AEBP1, AE binding protein 1, Canis lupus [H9GW59]

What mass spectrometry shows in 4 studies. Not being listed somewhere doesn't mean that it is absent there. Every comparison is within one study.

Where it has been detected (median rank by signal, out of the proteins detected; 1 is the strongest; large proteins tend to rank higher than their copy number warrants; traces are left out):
bone [no. 46 of 110 (1 study)]
mammary tumor [no. 440 of 2000 (1 study)]
cerebrospinal fluid [no. 390 of 1000 (1 study)]

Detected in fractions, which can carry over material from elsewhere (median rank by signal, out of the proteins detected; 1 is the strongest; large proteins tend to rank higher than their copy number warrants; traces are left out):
adipose-derived mesenchymal stem cells, culture medium [no. 31 of 770 (1 study)]
cerebrospinal fluid, SEC fraction 4 [no. 270 of 1100 (1 study)]
cerebrospinal fluid, SEC fraction 5 [no. 360 of 1200 (1 study)]